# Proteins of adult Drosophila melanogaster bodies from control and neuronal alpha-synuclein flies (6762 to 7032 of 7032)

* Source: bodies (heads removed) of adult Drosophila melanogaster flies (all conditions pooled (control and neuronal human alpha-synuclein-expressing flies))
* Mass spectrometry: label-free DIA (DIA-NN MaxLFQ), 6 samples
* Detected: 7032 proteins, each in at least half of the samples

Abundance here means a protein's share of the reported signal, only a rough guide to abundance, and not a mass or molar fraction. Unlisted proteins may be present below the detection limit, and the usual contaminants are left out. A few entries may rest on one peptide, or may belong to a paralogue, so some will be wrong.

| rank | gene | description | abundance (ppm) |
| --- | --- | --- | --- |
| 6762 | Dmel\CG30389 | Uncharacterized protein, isoform E | 1.8 |
| 6763 | Dmel\CG43371 | Secreted protein | 1.8 |
| 6764 | Dmel\CG15385 | 2-phosphoxylose phosphatase 1 | 1.8 |
| 6765 | Dmel\CG17272 | Myosin-2 essential light chain | 1.8 |
| 6766 | Phax | Phosphorylated adapter RNA export protein | 1.8 |
| 6767 | Arp8 | Actin-related protein 8 | 1.8 |
| 6768 | Dmel\CG1575 | LD45266p | 1.7 |
| 6769 | mtTFB1 | Dimethyladenosine transferase 1, mitochondrial | 1.7 |
| 6770 | Fic | Protein adenylyltransferase Fic | 1.7 |
| 6771 | Naa20B | N-alpha-acetyltransferase 20 | 1.7 |
| 6772 | Dmel\CG13186 | AT11581p | 1.7 |
| 6773 | Cyp313a4 | Probable cytochrome P450 313a4 | 1.7 |
| 6774 | dbo | Kelch-like protein diablo | 1.7 |
| 6775 | Dmel\CG2129 | LD35215p | 1.7 |
| 6776 | Dmel\CG11180 | Uncharacterized protein, isoform A | 1.7 |
| 6777 | obst-A | LD43683p | 1.7 |
| 6778 | CG31177 | Aminopeptidase | 1.7 |
| 6779 | BEST:LD39762 | LD41638p | 1.7 |
| 6780 | Dmel\CG1387 | GH08693p | 1.7 |
| 6781 | crol | CROL ALPHA | 1.7 |
| 6782 | RapGAP1 | Rap GTPase activating protein 1, isoform H | 1.7 |
| 6783 | Dmel\CG1620 | Uncharacterized protein, isoform A | 1.7 |
| 6784 | Dmel\CG7139 | Smr domain-containing protein | 1.7 |
| 6785 | Hdc | Histidine decarboxylase | 1.7 |
| 6786 | Dmel\CG17068 | LP10161p | 1.7 |
| 6787 | Pino | Protein pinocchio | 1.7 |
| 6788 | CG11846 | Guanylate cyclase | 1.7 |
| 6789 | RnrL | Ribonucleoside-diphosphate reductase large subunit | 1.7 |
| 6790 | HERC2 | Probable E3 ubiquitin-protein ligase HERC2 | 1.7 |
| 6791 | Dmel\CG33252 | IP20801p | 1.7 |
| 6792 | Lapsyn | GH22922p | 1.7 |
| 6793 | beta4GalNAcTB | Beta1,4-N-acetylgalactosaminyltransferase B | 1.7 |
| 6794 | IntS15 | Integrator complex subunit 15 | 1.7 |
| 6795 | NimB4 | GH23407p | 1.7 |
| 6796 | gus | Protein gustavus | 1.7 |
| 6797 | prel | Protein preli-like | 1.7 |
| 6798 | Reg-5 | Rhythmically expressed gene 5 protein | 1.7 |
| 6799 | prd1 | FI23955p1 | 1.6 |
| 6800 | milt | Trafficking kinesin-binding protein milt | 1.6 |
| 6801 | MESR4 | Misexpression suppressor of ras 4, isoform A | 1.6 |
| 6802 | mRpS4 | U3 small nucleolar ribonucleoprotein protein IMP3 | 1.6 |
| 6803 | NEST:bs01d08 | Uncharacterized protein, isoform A | 1.6 |
| 6804 | Dmel\CG2186 | Uncharacterized protein, isoform C | 1.6 |
| 6805 | Dmel\CG12516 | FI06454p | 1.6 |
| 6806 | Scm | Polycomb protein Scm | 1.6 |
| 6807 | Polr2M | DNA-directed RNA polymerase II subunit GRINL1A | 1.6 |
| 6808 | Dmel\CG15747 | FI21110p1 | 1.6 |
| 6809 | Cdc16 | Cell division cycle 16 | 1.6 |
| 6810 | GABA-B-R1 | IP03705p | 1.6 |
| 6811 | Dmel\CG31643 | LD32258p | 1.6 |
| 6812 | Zmynd8 | MYND-type zinc finger-containing chromatin reader Zmynd8 | 1.6 |
| 6813 | RhoGAP93B | Rho GTPase-activating protein 39 | 1.6 |
| 6814 | Dmel\CG17712 | BcDNA.GH03377 | 1.6 |
| 6815 | 38D.19 | Uncharacterized protein | 1.6 |
| 6816 | Nkap | NF-kappa-B-activating protein | 1.6 |
| 6817 | Klp68D | Kinesin-like protein Klp68D | 1.6 |
| 6818 | per | Period circadian protein | 1.6 |
| 6819 | Dmel\CG17233 | Uncharacterized protein, isoform C | 1.6 |
| 6820 | Vps50 | FI23003p1 | 1.6 |
| 6821 | mGluR | Metabotropic glutamate receptor | 1.6 |
| 6822 | Dmel\CG7706 | FHA domain-containing protein | 1.6 |
| 6823 | phtf | Protein phtf | 1.6 |
| 6824 | FBgn0035611 | Uncharacterized protein, isoform A | 1.5 |
| 6825 | achi | Vismay, isoform B | 1.5 |
| 6826 | Con | Connectin | 1.5 |
| 6827 | cysu | Curly Su | 1.5 |
| 6828 | anon-WO0140519.54 | GH11218p | 1.5 |
| 6829 | l(2)34Fd | Nucleolar protein 10 | 1.5 |
| 6830 | jv | Protein javelin | 1.5 |
| 6831 | Dmel\CG32024 | FI06432p | 1.5 |
| 6832 | FBXL12 | GH10766p | 1.5 |
| 6833 | Dmel\CG1537 | GH02938p | 1.5 |
| 6834 | APC10 | Anaphase-promoting complex subunit 10 | 1.5 |
| 6835 | Parp | Poly [ADP-ribose] polymerase | 1.5 |
| 6836 | mamo | Maternal gene required for meiosis, isoform H | 1.5 |
| 6837 | Dmel\CG18048 | tRNA:m(4)X modification enzyme TRM13 | 1.5 |
| 6838 | Dmel\CG6005 | LD27322p | 1.5 |
| 6839 | retn | Protein dead ringer | 1.5 |
| 6840 | Ac13E | Adenylyl cyclase 13E, isoform C | 1.5 |
| 6841 | RhoGEF3 | Rho guanine nucleotide exchange factor 3, isoform L | 1.5 |
| 6842 | l(3)05822 | LD44138p | 1.5 |
| 6843 | Obp18a | Odorant-binding protein 18a | 1.5 |
| 6844 | Dmel\CG12531 | Uncharacterized protein, isoform A | 1.5 |
| 6845 | UBL3 | LD03728p | 1.5 |
| 6846 | CG4622 | Zinc finger CCHC domain-containing protein 8 homolog | 1.5 |
| 6847 | coil | Coilin | 1.5 |
| 6848 | Dmel\CG2006 | tRNA-uridine aminocarboxypropyltransferase | 1.5 |
| 6849 | Dmel\CG14932 | Uncharacterized protein, isoform B | 1.5 |
| 6850 | Cep97 | Centrosomal protein 97kDa, isoform B | 1.5 |
| 6851 | Dmel\CG5953 | RE18252p | 1.5 |
| 6852 | Dmel\CG10559 | CHK domain-containing protein | 1.5 |
| 6853 | Mst36Fb | FI16531p1 | 1.5 |
| 6854 | CG3857 | Protein SMG9 | 1.5 |
| 6855 | LD05530 | Uncharacterized protein, isoform B | 1.4 |
| 6856 | ATP8B | Phospholipid-transporting ATPase | 1.4 |
| 6857 | Dmel\CG1142 | RE53401p | 1.4 |
| 6858 | Dmel\CG5292 | RE41712p | 1.4 |
| 6859 | Dmel\CG5561 | AT11641p | 1.4 |
| 6860 | Dmel\CG6833 | RNA exonuclease 4 | 1.4 |
| 6861 | ZAP3 | ZAP3, isoform E | 1.4 |
| 6862 | idc | Identity crisis | 1.4 |
| 6863 | Tti1 | Uncharacterized protein | 1.4 |
| 6864 | Aasdh | Beta-alanine-activating enzyme | 1.4 |
| 6865 | Dmel\CG12725 | GEO12007p1 | 1.4 |
| 6866 | egh | Beta-1,4-mannosyltransferase egh | 1.4 |
| 6867 | NEST:bs34d09 | Uncharacterized protein | 1.4 |
| 6868 | fa2h | Fatty acid 2-hydroxylase | 1.4 |
| 6869 | Nep4 | Neprilysin-4 | 1.4 |
| 6870 | cg15011 | LD05244p | 1.4 |
| 6871 | ade3 | SUZ domain-containing protein 1 | 1.4 |
| 6872 | Zfrp8 | Zinc finger protein RP-8, isoform A | 1.4 |
| 6873 | Slc45-1 | LP09277p | 1.4 |
| 6874 | DUBAI | Deubiquitinating apoptotic inhibitor, isoform A | 1.4 |
| 6875 | Dmel\CG8407 | Dynein light chain | 1.4 |
| 6876 | CG11740 | RE08932p | 1.4 |
| 6877 | Dmel\CG17127 | Uncharacterized protein, isoform A | 1.4 |
| 6878 | msl-1 | Protein male-specific lethal-1 | 1.4 |
| 6879 | Sfmbt | Polycomb protein Sfmbt | 1.4 |
| 6880 | prg | Zinc finger protein piragua | 1.4 |
| 6881 | spict | Spichthyin, isoform B | 1.4 |
| 6882 | ksr | AT08303p | 1.4 |
| 6883 | Dmel\CG6674 | Protein TSSC4 | 1.4 |
| 6884 | PolrMT | DNA-directed RNA polymerase | 1.4 |
| 6885 | Nsun5 | 28S rRNA (cytosine-C(5))-methyltransferase | 1.4 |
| 6886 | Dmel\CG17385 | IP01247p | 1.4 |
| 6887 | Dmel\CG17698 | calcium/calmodulin-dependent protein kinase | 1.4 |
| 6888 | roq | RING-type E3 ubiquitin transferase | 1.4 |
| 6889 | wtrw | HL04706p | 1.4 |
| 6890 | CSN1a | COP9 signalosome subunit 1a | 1.4 |
| 6891 | Dmel\CG32170 | RE28470p | 1.3 |
| 6892 | CG17202 | c-Myc-binding protein homolog | 1.3 |
| 6893 | Dmel\CG31917 | RE52596p2 | 1.3 |
| 6894 | wde | BcDNA.LD26050 | 1.3 |
| 6895 | Vps13B | Vacuolar protein sorting 13B, isoform A | 1.3 |
| 6896 | Dmel\CG42496 | LD37882p1 | 1.3 |
| 6897 | scaf6 | LD21442p | 1.3 |
| 6898 | gbb | Protein 60A | 1.3 |
| 6899 | Arl4 | ADP ribosylation factor-like 4, isoform B | 1.3 |
| 6900 | slmo | Protein slowmo | 1.3 |
| 6901 | cdi | Center divider, isoform A | 1.3 |
| 6902 | Polr2I | DNA-directed RNA polymerase II subunit RPB9 | 1.3 |
| 6903 | Oda | Ornithine decarboxylase antizyme | 1.3 |
| 6904 | Cwc25 | Cwc25 | 1.3 |
| 6905 | CG13256 | GH12701p | 1.3 |
| 6906 | Ada2b | Transcriptional adapter 2b | 1.3 |
| 6907 | CG15149 | GEO02127p1 | 1.3 |
| 6908 | armi | Probable RNA helicase armi | 1.3 |
| 6909 | CG6621 | Tetratricopeptide repeat protein 14 homolog | 1.3 |
| 6910 | NEST:bs02f09 | IP12902p | 1.3 |
| 6911 | Dmel\CG18179 | RE53819p | 1.3 |
| 6912 | CG8185 | LD40680p | 1.3 |
| 6913 | ci | Transcriptional activator cubitus interruptus | 1.2 |
| 6914 | CG15303 | FI20035p1 | 1.2 |
| 6915 | Rlb1 | Rlb1 | 1.2 |
| 6916 | Pen | Importin subunit alpha | 1.2 |
| 6917 | Dmel\CG10809 | Ankyrin repeat domain-containing protein 54 | 1.2 |
| 6918 | Sptz | Zinc finger FYVE domain-containing protein 26 homolog | 1.2 |
| 6919 | Shal | Potassium voltage-gated channel protein Shal | 1.2 |
| 6920 | Tak1 | Mitogen-activated protein kinase kinase kinase 7 | 1.2 |
| 6921 | su(w[a]) | Protein suppressor of white apricot | 1.2 |
| 6922 | Dmel\CG18171 | MIP04866p | 1.2 |
| 6923 | Dmel\CG34195 | Methyltransferase-like protein | 1.2 |
| 6924 | anon-15Db | Kinesin-like protein unc-104 | 1.2 |
| 6925 | Dmel\CG7342 | IP21962p | 1.2 |
| 6926 | gukh | Wiskott-Aldrich syndrome protein family member | 1.2 |
| 6927 | Dmel\CG4360 | Uncharacterized protein, isoform A | 1.2 |
| 6928 | su(sable) | Protein suppressor of sable | 1.2 |
| 6929 | Dmel\CG11052 | Acylphosphatase | 1.2 |
| 6930 | Tsen54 | tRNA splicing endonuclease subunit 54 | 1.2 |
| 6931 | Dmel\CG34287 | IP18174p | 1.2 |
| 6932 | Dmel\CG8093 | Lipase | 1.2 |
| 6933 | Dmel\CG31910 | AT21561p | 1.2 |
| 6934 | Dmel\CG10864 | Potassium channel domain-containing protein | 1.2 |
| 6935 | Dora | Zinc finger SWIM domain-containing protein 8 homolog | 1.2 |
| 6936 | ave | Protein aveugle | 1.2 |
| 6937 | PolD2 | DNA polymerase delta subunit 2 | 1.2 |
| 6938 | lds | Transcription termination factor 2 | 1.2 |
| 6939 | CG1809 | GH15549p | 1.2 |
| 6940 | mad2 | Mitotic spindle assembly checkpoint protein MAD2A | 1.2 |
| 6941 | GATAd | FI19405p1 | 1.1 |
| 6942 | Cyp6a16 | Cyp6a16, isoform B | 1.1 |
| 6943 | Mcm3 | DNA replication licensing factor Mcm3 | 1.1 |
| 6944 | caps | Capricious, isoform E | 1.1 |
| 6945 | Dmel\CG31693 | Uncharacterized protein, isoform A | 1.1 |
| 6946 | PGRP-LC | Peptidoglycan-recognition protein LC | 1.1 |
| 6947 | Dmel\CG15514 | LD24318p | 1.1 |
| 6948 | stumps | Stumps, isoform E | 1.1 |
| 6949 | EG:22E5.7 | GH10944p | 1.1 |
| 6950 | Tif-IA | LD10456p | 1.1 |
| 6951 | Dmel\CG13003 | Uncharacterized protein, isoform B | 1.1 |
| 6952 | Prosalpha3T | Proteasome subunit alpha type-4-like | 1.1 |
| 6953 | dlt | Protein disks lost | 1.1 |
| 6954 | CG17277 | Uncharacterized protein, isoform D | 1.1 |
| 6955 | Dmel\CG12637 | IP09335p | 1.1 |
| 6956 | Liprin-gamma | Liprin-gamma, isoform C | 1.1 |
| 6957 | tipE | Protein tipE | 1.1 |
| 6958 | Dmel\CG17107 | GEO11429p1 | 1.1 |
| 6959 | CG15051 | RE70879p | 1.1 |
| 6960 | ppk26 | Pickpocket 26 | 1.1 |
| 6961 | NEST:bs34b06 | AT08725p | 1.1 |
| 6962 | Oct-TyrR | Tyramine/octopamine receptor | 1.1 |
| 6963 | TBC1d7 | TBC1 domain family member 7 | 1 |
| 6964 | Arpc3B | Actin-related protein 2/3 complex subunit 3 | 1 |
| 6965 | FAM21 | WASH complex subunit 2 | 1 |
| 6966 | SMC5 | Structural maintenance of chromosomes protein 5 | 1 |
| 6967 | Hel89B | Helicase 89B, isoform B | 1 |
| 6968 | Klp64D | Kinesin-like protein | 1 |
| 6969 | Dmel\CG11044 | F-box domain-containing protein | 1 |
| 6970 | Dmel\CG32176 | Uncharacterized protein | 1 |
| 6971 | Dmel\CG17350 | IP12334p | 0.99 |
| 6972 | dikar | Dikar, isoform F | 0.99 |
| 6973 | Mcm5 | DNA replication licensing factor Mcm5 | 0.98 |
| 6974 | CG18419 | Phospholipid-transporting ATPase | 0.98 |
| 6975 | 141233_at | LD47264p | 0.97 |
| 6976 | CG40498-RF | FI20903p1 | 0.97 |
| 6977 | Dmel\CG5681 | Uncharacterized protein | 0.97 |
| 6978 | Top3alpha | DNA topoisomerase 3-alpha | 0.96 |
| 6979 | trus | Toys are us | 0.96 |
| 6980 | Dmel\CG15546 | IP11112p | 0.95 |
| 6981 | Hph | HIF prolyl hydroxylase, isoform C | 0.95 |
| 6982 | Glyat | Glycine N-acyltransferase | 0.94 |
| 6983 | Lint-O | L(3)mbt interactor in ovarian somatic cells, isoform A | 0.94 |
| 6984 | Arr1 | Phosrestin-2 | 0.93 |
| 6985 | upSET | UpSET, isoform A | 0.91 |
| 6986 | Dmel\CG1722 | IP10932p | 0.91 |
| 6987 | Dmel\CG11030 | FI04466p | 0.89 |
| 6988 | PolG1 | DNA polymerase subunit gamma-1, mitochondrial | 0.89 |
| 6989 | Dmel\CG31327 | Uncharacterized protein | 0.89 |
| 6990 | dmIP6K | Kinase | 0.88 |
| 6991 | spn-F | Protein spindle-F | 0.88 |
| 6992 | PolG2 | DNA polymerase subunit gamma-2, mitochondrial | 0.88 |
| 6993 | Aatf | Protein Aatf | 0.88 |
| 6994 | kz | Probable ATP-dependent RNA helicase kurz | 0.87 |
| 6995 | 148274_at | Importin N-terminal domain-containing protein | 0.87 |
| 6996 | Dmel\CG2924 | LD28546p | 0.87 |
| 6997 | Dcp-1 | Caspase-1 | 0.86 |
| 6998 | Q9VHT6_DROME | Uncharacterized protein, isoform A | 0.86 |
| 6999 | Tre1 | Protein trapped in endoderm-1 | 0.86 |
| 7000 | Shrm | Protein Shroom | 0.86 |
| 7001 | Cpr11B | CG2555-PA | 0.85 |
| 7002 | CK02563 | LP13353p | 0.84 |
| 7003 | Dmel\CG14961 | Uncharacterized protein | 0.84 |
| 7004 | Fife | Fife, isoform D | 0.84 |
| 7005 | Dmel\CG14401 | Protein quiver | 0.82 |
| 7006 | osp | Protein outspread | 0.82 |
| 7007 | Cirl | Latrophilin Cirl | 0.81 |
| 7008 | Crtc | CREB-regulated transcription coactivator, isoform B | 0.79 |
| 7009 | Dmel\CG14881 | Uncharacterized protein, isoform A | 0.78 |
| 7010 | cg3225 | RNA helicase | 0.78 |
| 7011 | Sur-8 | Leucine-rich repeat protein soc-2 homolog | 0.78 |
| 7012 | fl(2)d | Pre-mRNA-splicing regulator female-lethal(2)D | 0.77 |
| 7013 | CG12852 | Uncharacterized protein, isoform F | 0.76 |
| 7014 | Ric | RIC (Ras which interacts with Calmodulin) | 0.74 |
| 7015 | eag | Potassium voltage-gated channel protein eag | 0.73 |
| 7016 | CHES-1-like | Checkpoint suppressor 1-like, isoform A | 0.73 |
| 7017 | Strica | DREAM | 0.73 |
| 7018 | Atg18b | Autophagy-related 18b, isoform A | 0.69 |
| 7019 | Poc1 | POC1 centriolar protein homolog | 0.68 |
| 7020 | glu | Structural maintenance of chromosomes protein | 0.67 |
| 7021 | ncd | Protein claret segregational | 0.64 |
| 7022 | mei-218 | FI21203p1 | 0.63 |
| 7023 | Dmel\CG15631 | Uncharacterized protein, isoform A | 0.62 |
| 7024 | Adar | Double-stranded RNA-specific editase Adar | 0.62 |
| 7025 | Dmel\CG10979 | LD10772p | 0.62 |
| 7026 | d4 | D4, isoform A | 0.59 |
| 7027 | Ptr | Patched-related, isoform A | 0.58 |
| 7028 | NKAIN | Sodium/potassium-transporting ATPase subunit beta-1-interacting protein | 0.58 |
| 7029 | Taf3 | TBP-associated factor 3 | 0.56 |
| 7030 | Dcr-1 | Endoribonuclease Dcr-1 | 0.52 |
| 7031 | Dmel\CG15530 | Uncharacterized protein, isoform A | 0.51 |
| 7032 | Dmel\CG9795 | Uncharacterized protein, isoform E | 0.41 |